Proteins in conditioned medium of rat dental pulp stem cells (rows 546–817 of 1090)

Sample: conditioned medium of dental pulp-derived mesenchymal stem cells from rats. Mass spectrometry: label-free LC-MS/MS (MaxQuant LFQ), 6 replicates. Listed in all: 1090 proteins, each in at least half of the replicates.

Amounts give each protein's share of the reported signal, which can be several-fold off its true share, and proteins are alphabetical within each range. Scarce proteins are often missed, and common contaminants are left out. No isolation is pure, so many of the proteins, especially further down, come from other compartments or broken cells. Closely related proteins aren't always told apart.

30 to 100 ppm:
Acly (ATP-citrate synthase): known location: cytoplasm and cytosol; Adprh (ADP-ribosylhydrolase ARH1); Ahcy (Adenosylhomocysteinase): known location: cytoplasm and melanosome; Alad (Delta-aminolevulinic acid dehydratase): known location: cytoplasm and cytosol; Aldh16a1 (Aldehyde dehydrogenase family 16 member A1); Aldoc (Fructose-bisphosphate aldolase C); Anp32a (Acidic leucine-rich nuclear phosphoprotein 32 family member A): known location: nucleus and cytoplasm; Anp32b (Acidic leucine-rich nuclear phosphoprotein 32 family member B): known location: nucleus; Ap1b1 (AP-1 complex subunit beta-1): known location: Golgi and cytoplasmic vesicle; Ap1m1 (AP-1 complex subunit mu-1): known location: cytoplasmic vesicle and clathrin-coated vesicle membrane; Ap2s1 (AP-2 complex subunit sigma): known location: cell membrane and membrane; Apoe (Apolipoprotein E): known location: secreted and extracellular space; Arpc5 (Actin-related protein 2/3 complex subunit 5): known location: cytoplasm and cytoskeleton; Bpnt1 (3'(2'),5'-bisphosphate nucleotidase 1); C1qbp (Complement component 1 Q subcomponent-binding protein, mitochondrial): known location: mitochondrion and nucleus; C1qtnf6 (Complement C1q tumor necrosis factor-related protein 6): known location: secreted; Capza2 (F-actin-capping protein subunit alpha-2); Cat (Catalase): known location: peroxisome; Cbr1 (Carbonyl reductase [NADPH] 1): known location: cytoplasm.
Ccn2 (CCN family member 2): known location: secreted and extracellular space; Cd44 (CD44 antigen): known location: cell membrane and cell projection; Cdv3 (Protein CDV3 homolog): known location: cytoplasm; Chid1 (Chitinase domain-containing protein 1): known location: secreted and lysosome; Clns1a (Methylosome subunit pICln): known location: cytoplasm and cytosol; Clta (Clathrin light chain A): known location: cytoplasmic vesicle membrane and membrane; Cnbp (CCHC-type zinc finger nucleic acid binding protein): known location: nucleus and cytoplasm; Cnn1 (Calponin-1); Copb1 (Coatomer subunit beta): known location: cytoplasm and Golgi; Cops2 (COP9 signalosome complex subunit 2): known location: cytoplasm and nucleus; Cops3 (COP9 signalosome complex subunit 3): known location: cytoplasm and nucleus; Cops8 (COP9 signalosome complex subunit 8): known location: cytoplasm and nucleus; Coro1b (Coronin-1B): known location: cytoplasm and cytoskeleton; Crot (Peroxisomal carnitine O-octanoyltransferase): known location: peroxisome; Ctnnb1 (Catenin beta-1): known location: cytoplasm and nucleus; Cyp2g1 (Cytochrome P450 2G1): known location: endoplasmic reticulum and microsome membrane; Czib (CXXC motif containing zinc binding protein); Dync1h1 (Cytoplasmic dynein 1 heavy chain 1): known location: cytoplasm and cytoskeleton; Dynll1 (Dynein light chain 1, cytoplasmic): known location: cytoplasm and cytoskeleton.
Efhd2 (EF-hand domain-containing protein D2): known location: membrane raft; Eif2s1 (Eukaryotic translation initiation factor 2 subunit 1): known location: cytoplasm and stress granule; Eif3h (Eukaryotic translation initiation factor 3 subunit H): known location: cytoplasm; Eif3j (Eukaryotic translation initiation factor 3 subunit J): known location: cytoplasm; Epdr1 (Mammalian ependymin-related protein 1): known location: lysosome and secreted; Etf1 (Eukaryotic peptide chain release factor subunit 1): known location: cytoplasm; Fasn (Fatty acid synthase): known location: cytoplasm and melanosome; Fh (Fumarate hydratase, mitochondrial): known location: mitochondrion and cytoplasm; Fst (Follistatin): known location: secreted and nucleus; Fuca1 (Tissue alpha-L-fucosidase): known location: lysosome; Galns (N-acetylgalactosamine-6-sulfatase): known location: lysosome; Galnt10 (Polypeptide N-acetylgalactosaminyltransferase 10): known location: Golgi; Gask1b (Golgi-associated kinase 1B): known location: Golgi; Ggh (Gamma-glutamyl hydrolase): known location: secreted and extracellular space; Glud1 (Glutamate dehydrogenase 1, mitochondrial): known location: mitochondrion and endoplasmic reticulum; Gmfb (Glia maturation factor beta); Gps1 (COP9 signalosome complex subunit 1): known location: cytoplasm and nucleus; Grb2 (Growth factor receptor-bound protein 2): known location: nucleus and cytoplasm; Grn (Progranulin): known location: secreted and lysosome.
Gstm2/Gstm7/Gstm4 (Glutathione S-transferase Mu 2): known location: cytoplasm; H1-5 (Histone H1.5): known location: nucleus and chromosome; Hdgfl3 (Hepatoma-derived growth factor-related protein 3): known location: nucleus; Hint1 (Adenosine 5'-monophosphoramidase HINT1): known location: cytoplasm and nucleus; Hmox1 (Heme oxygenase 1): known location: endoplasmic reticulum; Hnrnpf (Heterogeneous nuclear ribonucleoprotein F): known location: nucleus and nucleoplasm; Hnrnpu (Heterogeneous nuclear ribonucleoprotein U): known location: nucleus and chromosome; Hspa13 (Heat shock 70 kDa protein 13): known location: microsome and endoplasmic reticulum; Iah1 (Isoamyl acetate-hydrolyzing esterase 1 homolog); Ide (Insulin-degrading enzyme): known location: cytoplasm and cytosol; Igf1 (Insulin-like growth factor 1): known location: secreted; Igfbp3 (Insulin-like growth factor-binding protein 3): known location: secreted and nucleus; Ilf3 (Interleukin enhancer-binding factor 3): known location: nucleus and nucleolus; Itgb1 (Integrin beta-1): known location: cell membrane and cell projection; Itgbl1 (Integrin beta-like protein 1): known location: secreted; Jpt1 (Jupiter microtubule associated homolog 1): known location: nucleus and cytoplasm; Kars1 (Lysine--tRNA ligase): known location: cytoplasm and cytosol; Kif5b (Kinesin-1 heavy chain): known location: cytoplasm and cytoskeleton; Lamp1 (Lysosome-associated membrane glycoprotein 1): known location: lysosome and endosome membrane.
Lgals3 (Galectin-3): known location: cytoplasm and nucleus; Lgmn (Legumain): known location: lysosome; Macroh2a1 (Core histone macro-H2A.1): known location: nucleus and chromosome; Magoh (Protein mago nashi homolog): known location: nucleus and cytoplasm; Manf (Mesencephalic astrocyte-derived neurotrophic factor): known location: secreted and endoplasmic reticulum; Map1b (Microtubule-associated protein 1B): known location: cytoplasm and cytoskeleton; Mapk1 (Mitogen-activated protein kinase 1): known location: cytoplasm and cytoskeleton; Mcam (Cell surface glycoprotein MUC18): known location: cell membrane and perikaryon; Mesd (LRP chaperone MESD): known location: endoplasmic reticulum; Mprip (Myosin phosphatase Rho-interacting protein): known location: cytoplasm and cytoskeleton; Myh3 (Myosin-3): known location: cytoplasm and myofibril; Ndrg1 (Protein NDRG1): known location: cytoplasm and cytosol; Nefm (Neurofilament medium polypeptide): known location: cytoplasm and cytoskeleton; Nenf (Neudesin): known location: secreted and extracellular space; Niban2 (Protein Niban 2): known location: cytoplasm and cytosol; Nit2 (Omega-amidase NIT2): known location: cytoplasm; NP_001011936.1 (BAG family molecular chaperone regulator 3); NP_001011979.1 (TAR DNA-binding protein 43); NP_001013228.1 (peptidyl-prolyl cis-trans isomerase FKBP14 precursor).
NP_001014793.1 (importin subunit alpha-3); NP_001020806.2 (asparagine--tRNA ligase, cytoplasmic isoform 1); NP_001028856.1 (T-complex protein 1 subunit zeta); NP_001029070.1 (calumenin isoform b precursor); NP_001029277.1 (troponin C, slow skeletal and cardiac muscles); NP_001029282.1 (cathepsin F precursor); NP_001030105.2 (arylsulfatase A precursor); NP_001093963.1 (N-acetylglucosamine-1-phosphotransferase subunit gamma precursor); NP_001094304.1 (inorganic pyrophosphatase); NP_001099633.1 (small nuclear ribonucleoprotein Sm D1); NP_001099706.1 (flavin reductase (NADPH)); NP_001099789.1 (cysteine--tRNA ligase, cytoplasmic); NP_001100073.1 (T-complex protein 1 subunit eta); NP_001100206.2 (peptidyl-prolyl cis-trans isomerase FKBP3); NP_001100264.2 (prefoldin subunit 5); NP_001100599.1 (COP9 signalosome complex subunit 6); NP_001100650.1 (importin-9); NP_001101015.1 (importin-7); NP_001101449.1 (four and a half LIM domains protein 3).
NP_001101459.1 (microfibrillar-associated protein 2 precursor); NP_001101556.1 (early endosome antigen 1); NP_001101764.1 (coatomer subunit zeta-2); NP_001102288.1 (protein PBDC1); NP_001102852.1 (vasorin precursor); NP_001102869.1 (small nuclear ribonucleoprotein Sm D2); NP_001102965.1 (myosin light chain 4); NP_001103022.1 (serine/arginine-rich splicing factor 1); NP_001108496.1 (vesicular integral-membrane protein VIP36 precursor); NP_001108506.1 (activator of 90 kDa heat shock protein ATPase homolog 1); NP_001121019.1 (fibulin-1 precursor); NP_001123975.1 (adenylosuccinate lyase); NP_001124020.1 (collagen alpha-1(XIV) chain precursor); NP_001128029.1 (glutaminyl-peptide cyclotransferase); NP_001153700.1 (disintegrin and metalloproteinase domain-containing protein 19 precursor); NP_001161995.1 (eukaryotic translation initiation factor 3 subunit M); NP_001258166.1 (small nuclear ribonucleoprotein E); NP_037219.1 (CD81 antigen); NP_071789.1 (scaffold attachment factor B1).
NP_076471.3 (macrophage colony-stimulating factor 1 precursor); NP_077376.2 (A disintegrin and metalloproteinase with thrombospondin motifs 1 precursor); NP_112613.1 (bone morphogenetic protein 1 precursor); NP_114461.3 (NEDD8-activating enzyme E1 regulatory subunit); NP_446254.1 (transforming growth factor-beta-induced protein ig-h3 precursor); NP_446358.2 (glutathione reductase); NP_598214.1 (collagenase 3 precursor); Nqo1 (NAD(P)H dehydrogenase [quinone] 1): known location: cytoplasm and cytosol; Nrdc (Nardilysin): known location: mitochondrion and cell projection; Nsfl1c (NSFL1 cofactor p47): known location: nucleus and Golgi; Nucks1 (Nuclear ubiquitous casein and cyclin-dependent kinase substrate 1): known location: nucleus and chromosome; P3h1 (Prolyl 3-hydroxylase 1): known location: endoplasmic reticulum and secreted; Pafah1b2 (Platelet-activating factor acetylhydrolase IB subunit alpha2): known location: cytoplasm; Pam (Peptidylglycine alpha-amidating monooxygenase): known location: cytoplasmic vesicle and secretory vesicle membrane; Parva (Alpha-parvin): known location: cell junction and focal adhesion; Pawr (PRKC apoptosis WT1 regulator protein): known location: cytoplasm and nucleus; Pcna (Proliferating cell nuclear antigen): known location: nucleus; Pdap1 (28 kDa heat- and acid-stable phosphoprotein); Pdcd6 (Programmed cell death protein 6): known location: endoplasmic reticulum and cytoplasmic vesicle.
Pea15 (Astrocytic phosphoprotein PEA-15): known location: cytoplasm; Pfdn2 (Prefoldin subunit 2): known location: nucleus and cytoplasm; Pfn2 (Profilin-2): known location: cytoplasm and cytoskeleton; Ppid (Peptidyl-prolyl cis-trans isomerase D): known location: cytoplasm and nucleus; Ppp2ca/Ppp2cb (Serine/threonine-protein phosphatase 2A catalytic subunit alpha isoform): known location: cytoplasm and nucleus; Ppp3ca (Protein phosphatase 3 catalytic subunit alpha): known location: cytoplasm and cell membrane; Ppt1 (Palmitoyl-protein thioesterase 1): known location: lysosome and secreted; Prdx3 (Thioredoxin-dependent peroxide reductase, mitochondrial): known location: mitochondrion and cytoplasm; Prnp (Major prion protein): known location: cell membrane and Golgi; Prpf19 (Pre-mRNA-processing factor 19): known location: nucleus and nucleoplasm; Psmd1 (26S proteasome non-ATPase regulatory subunit 1); Psmd2 (26S proteasome non-ATPase regulatory subunit 2); Psme2 (Proteasome activator complex subunit 2); Ptges3 (Prostaglandin E synthase 3): known location: cytoplasm; Purb (Transcriptional regulator protein Pur-beta): known location: nucleus; Pygb (Glycogen phosphorylase, brain form); Rbm8a (RNA-binding protein 8A): known location: nucleus and cytoplasm; Rbmxrtl/Rbmx (RNA-binding motif protein, X chromosome retrogene-like): known location: nucleus; Reln (Reelin): known location: secreted and extracellular space.
Renbp (N-acylglucosamine 2-epimerase); Rexo2 (Oligoribonuclease, mitochondrial): known location: mitochondrion and cytoplasm; Rhoa (Transforming protein RhoA): known location: cell membrane and cytoplasm; Rps11 (Small ribosomal subunit protein uS17): known location: cytoplasm and nucleus; Rps18 (Small ribosomal subunit protein uS13): known location: cytoplasm; Rps2 (Small ribosomal subunit protein uS5): known location: cytoplasm and nucleus; Rtn4 (Reticulon-4): known location: endoplasmic reticulum and cell membrane; Rwdd1 (RWD domain-containing protein 1); Scrn1 (Secernin-1): known location: cytoplasm; Sema3a (Semaphorin-3A): known location: secreted; Septin9 (Septin-9): known location: cytoplasm and cytoskeleton; Serbp1 (SERPINE1 mRNA-binding protein 1): known location: cytoplasm and nucleus; Serpinb2 (Plasminogen activator inhibitor 2 type A): known location: cytoplasm and secreted; Sgta (Small glutamine-rich tetratricopeptide repeat-containing protein alpha): known location: cytoplasm and nucleus; Smpdl3a (Cyclic GMP-AMP phosphodiesterase SMPDL3A): known location: secreted; Snrpb/Snrpn (Small nuclear ribonucleoprotein-associated protein B): known location: cytoplasm and cytosol; Sod2 (Superoxide dismutase [Mn], mitochondrial): known location: mitochondrion; Sod3 (Extracellular superoxide dismutase [Cu-Zn]): known location: secreted and extracellular space; Srpx2 (Sushi repeat-containing protein SRPX2): known location: secreted and cytoplasm.
Srsf2 (Serine/arginine-rich splicing factor 2): known location: nucleus; Stc2 (Stanniocalcin-2): known location: secreted; Stx7 (Syntaxin-7): known location: early endosome membrane; Sumo1 (Small ubiquitin-related modifier 1): known location: nucleus and cytoplasm; Syncrip (Heterogeneous nuclear ribonucleoprotein Q): known location: nucleus and nucleoplasm; Tgfb1 (Transforming growth factor beta-1 proprotein): known location: secreted and extracellular space; Tgfb2 (Transforming growth factor beta-2 proprotein): known location: secreted and extracellular space; Tpd52l2 (Tumor protein D54); Tpp1 (Tripeptidyl-peptidase 1): known location: lysosome and melanosome; Tpp2 (Tripeptidyl-peptidase 2): known location: cytoplasm and nucleus; Tsnax (Translin-associated protein X): known location: cytoplasm and perinuclear region; Tuba1b/Tuba4a (Tubulin alpha-1B chain): known location: cytoplasm and cytoskeleton; Uba1 (Ubiquitin-like modifier-activating enzyme 1): known location: cytoplasm and mitochondrion; Uba52 (Ubiquitin-ribosomal protein eL40 fusion protein): known location: cytoplasm and nucleus; Ube2i (SUMO-conjugating enzyme UBC9): known location: nucleus and cytoplasm; Uchl3 (Ubiquitin carboxyl-terminal hydrolase isozyme L3): known location: cytoplasm; Unc5c (Netrin receptor UNC5C): known location: cell membrane and cell surface; Vapa (Vesicle-associated membrane protein-associated protein A): known location: endoplasmic reticulum and cell membrane; Vars1 (Valine--tRNA ligase).
Vwa5a (von Willebrand factor A domain-containing protein 5A); Wars1 (Tryptophan--tRNA ligase, cytoplasmic): known location: cytoplasm; Xpnpep1 (Xaa-Pro aminopeptidase 1): known location: cytoplasm; Xpo1 (Exportin-1): known location: cytoplasm and nucleus; XP_001064186.2 (melanoma inhibitory activity protein 3 isoform X1); XP_003749684.1 (prefoldin subunit 4); XP_003753193.1 (band 4.1-like protein 2 isoform X6); XP_003754006.1 (putative deoxyribose-phosphate aldolase); XP_006225442.1 (receptor-type tyrosine-protein phosphatase delta isoform X32); XP_006228382.1 (splicing factor U2AF 65 kDa subunit isoform X1); XP_006228959.1 (programmed cell death protein 5 isoform X2); XP_006229127.1 (AP-2 complex subunit alpha-1 isoform X4); XP_006230820.1 (peptidyl-prolyl cis-trans isomerase FKBP2 isoform X1); XP_006232450.1 (eukaryotic translation initiation factor 2A isoform X1); XP_006232619.1 (nestin-like, partial); XP_006233334.1 (protein transport protein Sec24D isoform X2); XP_006234408.1 (cytoplasmic dynein 1 intermediate chain 2 isoform X2); XP_006235593.1 (matrilin-4 isoform X1); XP_006237820.1 (COP9 signalosome complex subunit 5 isoform X1).
XP_006238809.1 (putative hydroxypyruvate isomerase isoform X3); XP_006239015.1 (collagen alpha-1(XVI) chain isoform X6); XP_006242223.1 (fibulin-1 isoform X1); XP_006245437.1 (calcium-binding protein 39 isoform X1); XP_006246623.1 (microfibril-associated glycoprotein 4 isoform X2); XP_006246674.1 (phosphoribosylformylglycinamidine synthase isoform X2); XP_006247297.1 (chromobox protein homolog 1 isoform X2); XP_006247987.1 (THO complex subunit 4 isoform X1); XP_006248411.1 (V-type proton ATPase catalytic subunit A isoform X1); XP_006251059.1 (phosphoglucomutase-2 isoform X2); XP_006251700.1 (UPF0568 protein C14orf166 homolog isoform X2); XP_006254567.1 (myc box-dependent-interacting protein 1 isoform X13); XP_006257375.1 (collagen alpha-5(IV) chain isoform X4); XP_006257642.1 (glypican-4 isoform X1); XP_008758890.1 (transportin-1 isoform X1); XP_008759460.1 (thrombospondin-3); XP_008762266.1 (microtubule-actin cross-linking factor 1 isoform X11); XP_008762546.1 (protein RCC2 isoform X2); XP_008763723.1 (protein FAM49B isoform X2).
XP_008764201.1 (collagen alpha-3(V) chain isoform X1); XP_008764429.1 (tropomyosin alpha-1 chain isoform X4); XP_008764773.1 (semaphorin-3B isoform X1); XP_008765312.1 (disintegrin and metalloproteinase domain-containing protein 23 isoform X2); XP_008767057.1 (eukaryotic translation initiation factor 4 gamma 1 isoform X5); XP_008768399.1 (protein NOXP20 isoform X2); XP_008768734.1 (heterogeneous nuclear ribonucleoprotein C isoform X6); XP_008768836.1 (kinectin isoform X10); XP_008770350.1 (palladin isoform X2); XP_343108.4 (HHIP-like protein 1); XP_577868.2 (nucleoplasmin-3); Ybx1 (Y-box-binding protein 1): known location: cytoplasm and nucleus.

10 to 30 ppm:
Aldh9a1 (4-trimethylaminobutyraldehyde dehydrogenase): known location: cytoplasm and cytosol; Csrp2 (Cysteine and glycine-rich protein 2): known location: nucleus; Ctbs (Di-N-acetylchitobiase): known location: lysosome; Eif3g (Eukaryotic translation initiation factor 3 subunit G): known location: cytoplasm and nucleus; Eif5 (Eukaryotic translation initiation factor 5): known location: cytoplasm; Gusb (Beta-glucuronidase): known location: lysosome; NP_001099751.2 (lysosomal Pro-X carboxypeptidase precursor); NP_579832.1 (transmembrane glycoprotein NMB precursor); Pdcl3 (Phosducin-like protein 3): known location: cytoplasm and perinuclear region; Ppp1r12a (Protein phosphatase 1 regulatory subunit 12A): known location: cytoplasm and cytoskeleton; Stip1 (Stress-induced-phosphoprotein 1): known location: cytoplasm and nucleus; XP_006231261.1 (very low-density lipoprotein receptor isoform X2); XP_006251721.1 (protein transport protein Sec24C isoform X2).